# VAMP8 vesicle-associated membrane protein 8 in Sus scrofa

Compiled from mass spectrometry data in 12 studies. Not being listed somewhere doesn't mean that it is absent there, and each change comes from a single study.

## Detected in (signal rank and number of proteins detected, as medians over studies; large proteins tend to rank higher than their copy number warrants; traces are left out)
pituitary gland  rank 1400 of 6400 (1 study)
pancreatic ductal organoids  rank 1800 of 8300 (1 study)
airway leukocytes  rank 1300 of 2400 (1 study)
lung lower lobe  rank 1600 of 3200 (1 study)
lung  rank 2200 of 6100 (1 study)
peripheral blood mononuclear cells  rank 1700 of 2800 (1 study)
lung upper lobe  rank 1800 of 2900 (1 study)
pancreas  rank 3100 of 6500 (2 studies, 2600 to 3600)
right atrium  rank 3200 of 5200 (1 study)
right ventricle  rank 3300 of 5000 (1 study)
left atrium  rank 3500 of 5200 (1 study)

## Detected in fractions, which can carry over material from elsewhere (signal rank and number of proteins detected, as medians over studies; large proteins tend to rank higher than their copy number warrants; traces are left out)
gastric parietal cells, tubulovesicles  rank 13 of 2400 (1 study)
gastric parietal cells, stimulation-associated vesicles  rank 110 of 2400 (1 study)
seminal plasma, extracellular vesicles  rank 350 of 1400 (2 studies, 210 to 480)